Mouse hippocampus after passive transfer of human anti-GluN1 autoantibodies versus control

NMDA-receptor encephalitis is caused by autoantibodies against the GluN1 subunit of the NMDA receptor, which reduce receptor function and produce psychosis and cognitive problems. In this model, human monoclonal anti-GluN1 antibodies were delivered to mice by passive transfer, and whole hippocampi were compared with those of control mice by label-free proteomics.

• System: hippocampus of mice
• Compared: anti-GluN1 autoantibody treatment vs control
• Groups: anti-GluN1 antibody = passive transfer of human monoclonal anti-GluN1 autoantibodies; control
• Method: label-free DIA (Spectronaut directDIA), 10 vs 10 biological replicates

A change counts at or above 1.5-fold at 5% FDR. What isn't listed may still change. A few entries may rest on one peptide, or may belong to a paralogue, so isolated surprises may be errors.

Of 4935 proteins tested, 5 were higher and none lower in “anti-GluN1 antibody” than in “control”.

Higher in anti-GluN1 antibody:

| Gene | Protein | Fold change | Same direction in | q |
| --- | --- | --- | --- | --- |
| Ifit3 | Interferon-induced protein with tetratricopeptide repeats 3 | 3.5x | 10/10 | 0.006 |
| Ifit1 | Antiviral innate immune response effector IFIT1 | 3.4x | 10/10 | 0.006 |
| Isg15 | Ubiquitin-like protein ISG15 | 2.7x | 10/10 | 0.007 |
| Stat1 | Signal transducer and activator of transcription 1 | 2x | 10/10 | 0.006 |
| Gbp3 | Guanylate-binding protein 3 | 1.9x | 10/10 | 0.04 |

The proteins that rose significantly are interferon-stimulated: IFIT1, IFIT3, ISG15, STAT1 and GBP3. Such an innate immune signature could come from the infused human antibody preparation rather than from NMDA-receptor binding itself, unless the controls received a matched non-reactive human antibody.